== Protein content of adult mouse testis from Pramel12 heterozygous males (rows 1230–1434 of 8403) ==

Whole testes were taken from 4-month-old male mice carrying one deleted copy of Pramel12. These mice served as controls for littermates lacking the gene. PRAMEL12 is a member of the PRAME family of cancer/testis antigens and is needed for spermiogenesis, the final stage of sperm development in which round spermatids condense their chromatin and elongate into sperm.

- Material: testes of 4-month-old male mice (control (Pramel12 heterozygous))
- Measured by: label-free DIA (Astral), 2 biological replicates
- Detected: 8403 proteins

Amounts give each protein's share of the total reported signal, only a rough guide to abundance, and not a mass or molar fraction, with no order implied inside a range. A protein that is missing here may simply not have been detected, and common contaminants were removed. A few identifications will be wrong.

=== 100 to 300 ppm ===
- Abcc1
- Abcd3
- Acin1
- Acr
- Adad1
- Adrm1
- Ahcyl1
- Ahsg
- Aldh3a1
- Ap1g1
- Ap2m1
- Ap3d1
- Apoh
- Arl2bp
- Arpc2
- Arsa
- Asns
- Atad1
- Atp1a4
- Atp1b3
- Atp2b4
- Atp6v1e2
- Bag5
- Bub1
- Calu
- Cars1
- Cat
- Ccdc25
- Ccnyl1
- Ccs
- Cdc34
- Cdc37
- Cdk2
- Cdk5
- Ces1c
- Cetn4
- Cfap52
- Ciapin1
- Clmn
- Cnbp
- Copz1
- Cotl1
- Cryz
- Csnk2a2
- Cstf2t
- Cstf3
- Ctnna3
- Ctsb
- Dazl
- Dctn3
- Ddx42
- Ddx46
- Dnah3
- Dnajc11
- Dnajc8
- Dnm1l
- Dnttip2
- Dpysl2
- Dynlt1
- Eci2
- Efhd2
- Eftud2
- Eif2b5
- Eif3i
- Eif3j1
- Eif3k
- Eif4b
- Eif4g2
- Eln
- Elp3
- Ercc2
- Exoc4
- Ezr
- Fabp5
- Faf2
- Fam162a
- Fbn1
- Fxr2
- G6pc3
- G6pdx
- Gabarapl2
- Galk1
- Garin3
- Gc
- Gcn1
- Gdpd1
- Get4
- Gsk3a
- Gsn
- Gsto1
- Hdhd2
- Hnrnpll
- Hsf5
- Hspbp1
- Htatip2
- Iars2
- Impdh2
- Iqcn
- Jpt1
- Kng1
- Kpna4
- Lamp2
- Lap3
- Larp7
- Lcp1
- Lrp1
- Lypla1
- Mars1
- Mat2a
- Metap2
- Mob4
- Mogs
- Morf4l1
- Msto1
- Myo7a
- Naga
- Naxd
- Ndufb5
- Ndufb9
- Ndufs2
- Ndufv2
- Nipsnap2
- Nono
- Nras
- Nsf
- Nudt16l1
- Nudt18
- Numb
- Nup93
- Oat
- Oscp1
- Paip1
- Parp1
- Pask
- Pc
- Pcca
- Pde6d
- Pdxdc1
- Pitpna
- Pla2g6
- Plec
- Pmpca
- Pmpcb
- Ppp1r11
- Prep
- Prkra
- Prpsap2
- Prss37
- Prss46
- Psmd5
- Ptgr2
- Pygb
- Rangap1
- Rb1cc1
- Rcc2
- Rnps1
- Rpa1
- Rpa2
- Rpl17
- Rpl21
- Rpl24
- Rpl34
- Rpl8
- Rps6
- RTRAF
- Sar1a
- Saxo4
- Septin2
- Serpinc1
- Sf1
- Sh3glb1
- Slc25a20
- Slc25a21
- Slc7a5
- Slmap
- Smu1
- Snrnp40
- Snrpf
- Snw1
- Srsf6
- Stim1
- Sult1e1
- Sumo1
- Supt5h
- Sycp3
- Tbc1d15
- Tbcel
- Tdrd9
- Thumpd1
- Tm9sf4
- Tnpo1
- Tomm40
- Tpm2
- Trip12
- Tubb4a
- Txndc17
- Ube2d2
- Ube2z
- Ublcp1
- Uchl5
- Uggt1
- Usp47
- Vamp5
- Vrk1
- Znrd2